Title: LOC100799485 (60S ribosomal protein L27), Glycine max [C6TMU7]

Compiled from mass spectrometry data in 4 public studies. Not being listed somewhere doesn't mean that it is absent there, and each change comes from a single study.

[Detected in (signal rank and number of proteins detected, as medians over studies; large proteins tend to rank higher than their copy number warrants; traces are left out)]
* miso (microbial community with Glycine max): no. 400 of 1200 (1 study)
* tofu: no. 440 of 1300 (1 study)
* alternative protein food: no. 1400 of 4300 (1 study)
* root: no. 2100 of 5500 (1 study)
* radicle: no. 1600 of 3100 (1 study)